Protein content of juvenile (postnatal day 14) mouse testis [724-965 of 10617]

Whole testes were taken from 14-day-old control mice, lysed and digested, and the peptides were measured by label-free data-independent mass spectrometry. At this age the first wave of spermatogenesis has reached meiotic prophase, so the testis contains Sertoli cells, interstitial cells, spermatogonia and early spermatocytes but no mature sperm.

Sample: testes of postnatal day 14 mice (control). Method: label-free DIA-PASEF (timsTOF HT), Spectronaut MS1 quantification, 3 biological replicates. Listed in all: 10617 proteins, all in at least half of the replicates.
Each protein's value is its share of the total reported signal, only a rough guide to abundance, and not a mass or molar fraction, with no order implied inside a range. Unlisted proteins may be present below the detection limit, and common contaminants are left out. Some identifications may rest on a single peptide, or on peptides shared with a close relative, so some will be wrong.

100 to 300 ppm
Aak1 (AP2-associated protein kinase 1); Abca1 (Phospholipid-transporting ATPase ABCA1); Acot7 (Cytosolic acyl coenzyme A thioester hydrolase); Acsf2 (Medium-chain acyl-CoA ligase ACSF2, mitochondrial); Actbl2 (Beta-actin-like protein 2); Acyp1 (Acylphosphatase-1); Adam7 (Disintegrin and metalloproteinase domain-containing protein 7); Adk (Adenosine kinase); Afg2a (ATPase family gene 2 protein homolog A).
Akr1b7 (Aldo-keto reductase family 1 member B7); Akr7a2 (Aflatoxin B1 aldehyde reductase member 2); Albfm1 (Albumin superfamily member 1); Aldh1a7 (Aldehyde dehydrogenase, cytosolic 1); Aldh3a2 (Aldehyde dehydrogenase family 3 member A2); Alyref (THO complex subunit 4); Ambp (Protein AMBP); Anxa6 (Annexin A6); Aoc3 (Amine oxidase [copper-containing] 3).
Ap1b1 (AP-1 complex subunit beta-1); Ap2b1 (AP-2 complex subunit beta); Arf4 (ADP-ribosylation factor 4); Arpc3 (Actin-related protein 2/3 complex subunit 3); Arpc4 (Actin-related protein 2/3 complex subunit 4); Arpp19 (cAMP-regulated phosphoprotein 19); Atp2b1 (Plasma membrane calcium-transporting ATPase 1); Atp5f1d (ATP synthase F(1) complex subunit delta, mitochondrial); Atp5pb (ATP synthase peripheral stalk subunit b, mitochondrial).
Atp5pd (ATP synthase peripheral stalk subunit d, mitochondrial); AU015836 (AU015836 protein); Bclaf1 (Bcl-2-associated transcription factor 1); Bod1l (Biorientation of chromosomes in cell division protein 1-like 1); Bsg (Basigin); Bzw1 (eIF5-mimic protein 2); Cacna2d1 (Voltage-dependent calcium channel subunit alpha-2/delta-1); Caprin1 (Caprin-1); Carhsp1 (Calcium-regulated heat stable protein 1).
Cavin1 (Caveolae-associated protein 1); Ccdc88c (Protein Daple); Cdc42 (Cell division control protein 42 homolog); Cdk2 (Cyclin-dependent kinase 2); Cdk6 (Cyclin-dependent kinase 6); Cfl2 (Cofilin-2); Chm (Rab proteins geranylgeranyltransferase component A); Ciapin1 (Anamorsin); Cltb (Clathrin light chain B).
Cnbp (CCHC-type zinc finger nucleic acid binding protein); Colgalt1 (Procollagen galactosyltransferase 1); Copg1 (Coatomer subunit gamma-1); Coro1b (Coronin-1B); Cox6b1 (Cytochrome c oxidase subunit 6B1); Cryl1 (Lambda-crystallin homolog); Cse1l (Exportin-2); Csnk2b (Casein kinase II subunit beta); Ctbp1 (C-terminal-binding protein 1).
Ctnna1 (Catenin alpha-1); Cyb5a (Cytochrome b5); Cyc1 (Cytochrome c1, heme protein, mitochondrial); Cyrib (CYFIP-related Rac1 interactor B); Dars1 (Aspartate--tRNA ligase, cytoplasmic); Dcps (m7GpppX diphosphatase); Ddah1 (N(G),N(G)-dimethylarginine dimethylaminohydrolase 1); Ddx1 (ATP-dependent RNA helicase DDX1); Ddx47 (Probable ATP-dependent RNA helicase DDX47).
Dek (Protein DEK); Dnajb11 (DnaJ homolog subfamily B member 11); Dnajc10 (DnaJ homolog subfamily C member 10); Dpp3 (Dipeptidyl peptidase 3); Dpysl4 (Dihydropyrimidinase-related protein 4); Eif3g (Eukaryotic translation initiation factor 3 subunit G); Eif3j2 (Eukaryotic translation initiation factor 3 subunit J-B); Eif3m (Eukaryotic translation initiation factor 3 subunit M); Eif4e3 (Eukaryotic translation initiation factor 4E type 3).
Engase (Cytosolic endo-beta-N-acetylglucosaminidase); Enoph1 (Enolase-phosphatase E1); Epb41l2 (Band 4.1-like protein 2); Erap1 (Endoplasmic reticulum aminopeptidase 1); Etf1 (Eukaryotic peptide chain release factor subunit 1); Fabp5 (Fatty acid-binding protein 5); Fbxo9 (F-box only protein 9); Fdx1 (Adrenodoxin, mitochondrial); Fga (Fibrinogen alpha chain).
Fkbp2 (Peptidyl-prolyl cis-trans isomerase FKBP2); G3bp1 (Ras GTPase-activating protein-binding protein 1); G6pdx (Glucose-6-phosphate 1-dehydrogenase X); Galk1 (Galactokinase); Gas2l1 (GAS2-like protein 1); Gatd3 (Glutamine amidotransferase-like class 1 domain-containing protein 3, mitochondrial); Gc (Vitamin D-binding protein); Gja1 (Gap junction alpha-1 protein); Glod4 (Glyoxalase domain-containing protein 4).
Gm20547 (Complement factor B); Gmps (GMP synthase [glutamine-hydrolyzing]); Got1 (Aspartate aminotransferase, cytoplasmic); Gsn (Gelsolin); H2bc1 (Histone H2B type 1-A); Hccs (Holocytochrome c-type synthase); Hdac2 (Histone deacetylase 2); Hdhd2 (Haloacid dehalogenase-like hydrolase domain-containing protein 2); Hmgcs1 (Hydroxymethylglutaryl-CoA synthase, cytoplasmic).
Hsd17b4 (Peroxisomal multifunctional enzyme type 2); Ide (Insulin-degrading enzyme); Ift140 (Intraflagellar transport protein 140 homolog); Igfals (Insulin-like growth factor-binding protein complex acid labile subunit); Ighg2c (Immunoglobulin heavy constant gamma 2C); Inpp5e (Phosphatidylinositol polyphosphate 5-phosphatase type IV); Kars1 (Lysine--tRNA ligase); Katnb1 (Katanin p80 WD40 repeat-containing subunit B1); Khsrp (Far upstream element-binding protein 2).
Lap3 (Cytosol aminopeptidase); Lars1 (Leucine--tRNA ligase, cytoplasmic); Letm1 (Mitochondrial proton/calcium exchanger protein); Lmna (Prelamin-A/C); Lsm12 (Protein LSM12); Lum (Lumican); Mageb4 (Melanoma-associated antigen B4); Mapk3 (Mitogen-activated protein kinase 3); Mapre3 (Microtubule-associated protein RP/EB family member 3).
Mcm6 (DNA replication licensing factor MCM6); Meig1 (Meiosis-expressed gene 1 protein); Mpst (3-mercaptopyruvate sulfurtransferase); Mroh1 (Maestro heat-like repeat-containing protein family member 1); Mrps31 (Small ribosomal subunit protein mS31); Msn (Moesin); Mthfd1 (C-1-tetrahydrofolate synthase, cytoplasmic); Mtpn (Myotrophin); Myef2 (Myelin expression factor 2).
Myh9 (Myosin-9); Mylk (Myosin light chain kinase, smooth muscle); Nans (N-acetylneuraminate-9-phosphate synthase); Ncln (BOS complex subunit NCLN); Nit2 (Omega-amidase NIT2); Nploc4 (Nuclear protein localization protein 4 homolog); Nutf2 (Nuclear transport factor 2); Pak2 (Serine/threonine-protein kinase PAK 2); Pbdc1 (Protein PBDC1).
Pdap1 (28 kDa heat- and acid-stable phosphoprotein); Pdcd4 (Programmed cell death protein 4); Pdha1 (Pyruvate dehydrogenase E1 component subunit alpha, somatic form, mitochondrial); Pdk3 ([Pyruvate dehydrogenase (acetyl-transferring)] kinase isozyme 3, mitochondrial); Pfdn2 (Prefoldin subunit 2); Pfn2 (Profilin-2); Pgm1 (Phosphoglucomutase-1); Pgrmc2 (Membrane-associated progesterone receptor component 2); Pitrm1 (Presequence protease, mitochondrial).
Plaa (Phospholipase A-2-activating protein); Plcb1 (1-phosphatidylinositol 4,5-bisphosphate phosphodiesterase beta-1); Plekhm3 (Pleckstrin homology domain-containing family M member 3); Plxnb2 (Plexin-B2); Plxnc1 (Plexin-C1); Pmpca (Mitochondrial-processing peptidase subunit alpha); Ppih (Peptidyl-prolyl cis-trans isomerase); Ppp1ca (Serine/threonine-protein phosphatase PP1-alpha catalytic subunit); Ppp1cc (Serine/threonine-protein phosphatase PP1-gamma catalytic subunit).
Ppp2ca (Serine/threonine-protein phosphatase 2A catalytic subunit alpha isoform); Ppp2cb (Serine/threonine-protein phosphatase 2A catalytic subunit beta isoform); Prex1 (Phosphatidylinositol 3,4,5-trisphosphate-dependent Rac exchanger 1 protein); Prkar1a (cAMP-dependent protein kinase type I-alpha regulatory subunit); Prkra (Interferon-inducible double-stranded RNA-dependent protein kinase activator A); Prmt5 (Protein arginine N-methyltransferase 5); Prpf19 (Pre-mRNA-processing factor 19); Psmb2 (Proteasome subunit beta type-2); Psmb7 (Proteasome subunit beta type-7).
Psmc4 (26S proteasome regulatory subunit 6B); Psmd1 (26S proteasome non-ATPase regulatory subunit 1); Psmd2 (26S proteasome non-ATPase regulatory subunit 2); Psmd3 (26S proteasome non-ATPase regulatory subunit 3); Psmd5 (26S proteasome non-ATPase regulatory subunit 5); Psmd6 (26S proteasome non-ATPase regulatory subunit 6); Psmd8 (26S proteasome non-ATPase regulatory subunit 8); Psme1 (Proteasome activator complex subunit 1); Psme3 (Proteasome activator complex subunit 3).
Ptms (Parathymosin); Qars1 (Glutamine--tRNA ligase); Rab2b (Ras-related protein Rab-2B); Rabep1 (Rab GTPase-binding effector protein 1); Rap1a (Ras-related protein Rap-1A); Rars1 (Arginine--tRNA ligase, cytoplasmic); Rbm12 (RNA-binding protein 12); Reep5 (Receptor expression-enhancing protein); Rpa1 (Replication protein A 70 kDa DNA-binding subunit).
Rpl10l (Large ribosomal subunit protein uL16-like); Rpl15 (Large ribosomal subunit protein eL15); Rpl21 (Large ribosomal subunit protein eL21); Rpl32 (Large ribosomal subunit protein eL32); Rpl37a (Large ribosomal subunit protein eL43); Rps15 (Small ribosomal subunit protein uS19); Rrbp1 (Ribosome-binding protein 1); Rtcb (RNA-splicing ligase RtcB homolog); Ruvbl2 (RuvB-like 2).
Sall4 (Sal-like protein 4); Saraf (Store-operated calcium entry-associated regulatory factor); Sars1 (Serine--tRNA ligase, cytoplasmic); Scrn2 (Secernin-2); Sdhb (Succinate dehydrogenase [ubiquinone] iron-sulfur subunit, mitochondrial); Sec13 (Protein SEC13 homolog); Sec16a (Protein transport protein Sec16A); Septin14 (Septin); Sh2d4a (SH2 domain-containing protein 4A).
Sh3bp4 (SH3 domain-binding protein 4); Sh3gl2 (Endophilin-A1); Shprh (E3 ubiquitin-protein ligase SHPRH); Slc25a3 (Solute carrier family 25 member 3); Smg7 (Nonsense-mediated mRNA decay factor SMG7); Snrpa (U1 small nuclear ribonucleoprotein A); Snrpe (Small nuclear ribonucleoprotein E); Snx1 (Sorting nexin-1); Snx5 (Sorting nexin-5).
Sorl1 (Sortilin-related receptor); Sparc (SPARC); Srp54 (Signal recognition particle subunit SRP54); Srp9 (Signal recognition particle 9 kDa protein); Srprb (Signal recognition particle receptor subunit beta); Srsf5 (Serine/arginine-rich splicing factor 5); Ssr1 (Translocon-associated protein subunit alpha); Sumo1 (Small ubiquitin-related modifier 1); Sycp3 (Synaptonemal complex protein 3).
Tacc3 (Transforming acidic coiled-coil-containing protein 3); Tagln (Transgelin); Tanc1 (Protein TANC1); Tatdn1 (Deoxyribonuclease TATDN1); Tdrd6 (Tudor domain-containing protein 6); Tex30 (Testis-expressed protein 30); Thnsl1 (Threonine synthase-like 1); Thumpd1 (THUMP domain-containing protein 1); Thumpd3 (tRNA (guanine(6)-N(2))-methyltransferase THUMP3).
Tkfc (Triokinase/FMN cyclase); Tmed4 (Transmembrane emp24 domain-containing protein 4); Ttn (Titin); Tuba1c (Tubulin alpha-1C chain); Tubal3 (Tubulin alpha chain-like 3); U2af2 (Splicing factor U2AF 65 kDa subunit); Ubap2l (Ubiquitin-associated protein 2-like); Ube2v2 (Ubiquitin-conjugating enzyme E2 variant 2); Ublcp1 (Ubiquitin-like domain-containing CTD phosphatase 1).
Uchl3 (Ubiquitin carboxyl-terminal hydrolase isozyme L3); Vps26a (Vacuolar protein sorting-associated protein 26A); Vps35l (VPS35 endosomal protein-sorting factor-like); Vwa8 (von Willebrand factor A domain-containing protein 8); Wdr1 (WD repeat-containing protein 1); Ykt6 (Synaptobrevin homolog YKT6); Yme1l1 (ATP-dependent zinc metalloprotease YME1L1); Znf207 (BUB3-interacting and GLEBS motif-containing protein ZNF207).